**PC O-30:1**

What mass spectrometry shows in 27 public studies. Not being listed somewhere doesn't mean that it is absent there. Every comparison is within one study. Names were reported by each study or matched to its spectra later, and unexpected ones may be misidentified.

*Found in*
blood serum (Homo sapiens) [4 studies]
blood plasma (Homo sapiens) [2 studies]
liver (Mus musculus) [2 studies]
lung (Mus musculus) [2 studies]
blood serum (Rattus norvegicus) [2 studies]
blood serum (Bos taurus) [1 study]
HEK293 cells (Homo sapiens) [1 study]
22Rv1 cells (Homo sapiens) [1 study]
induced pluripotent stem cells (Homo sapiens) [1 study]
pluripotent stem cells (Homo sapiens) [1 study]
definitive endoderm (Homo sapiens) [1 study]
anterior foregut endoderm (Homo sapiens) [1 study]
lung progenitor cells (Homo sapiens) [1 study]
HCT116 cells (Homo sapiens) [1 study]
brain organoids (Homo sapiens) [1 study]
feces (Homo sapiens) [1 study]
MIA PaCa-2 cells (Homo sapiens) [1 study]
C2C12 cells (Mus musculus) [1 study]
adrenal gland (Mus musculus) [1 study]
kidney (Mus musculus) [1 study]
small intestine (Mus musculus) [1 study]
blood serum (Mus musculus) [1 study]
gastroesophageal junction (Mus musculus) [1 study]
skeletal muscle (Mus musculus) [1 study]
lung (Mus musculus with Mycobacterium tuberculosis) [1 study]
blood serum (Oncorhynchus mykiss) [1 study]
blood plasma (Rattus norvegicus) [1 study]
liver (Rattus norvegicus) [1 study]

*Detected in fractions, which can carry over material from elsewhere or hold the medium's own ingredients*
corpus luteum, lipid droplets (Bos taurus) [1 study]
endometrial mesenchymal stem cells, culture medium (Homo sapiens) [1 study]
skeletal muscle, mitochondria (Mus musculus) [1 study]

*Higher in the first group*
diet-induced obesity vs lean — blood plasma of male Wistar rats — 1.7× (n=4)

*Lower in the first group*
PTEN, TP53, CDKN2A and CDKN2B knockout vs wild type, both 1 month old — human iPSC-derived brain organoids — 2.4× (n=5)